# Vitis vinifera VIT_13s0067g00180 – Lactamase_B domain-containing protein

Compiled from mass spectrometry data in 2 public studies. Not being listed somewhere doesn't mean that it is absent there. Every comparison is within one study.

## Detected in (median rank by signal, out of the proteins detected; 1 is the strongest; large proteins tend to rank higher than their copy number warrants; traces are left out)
- leaf (Vitis vinifera with Grapevine red blotch virus) [#1700 of 2400 (1 study)]

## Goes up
- veraison vs pre-veraison, in berry mesocarp of Niagara Rosada grapevine: 2.3-fold (n=3)
- post-veraison vs pre-veraison, in berry mesocarp of Niagara Rosada grapevine: 3.8-fold (n=3)
- post-veraison vs veraison, in berry mesocarp of Niagara Rosada grapevine: 1.6-fold (n=3)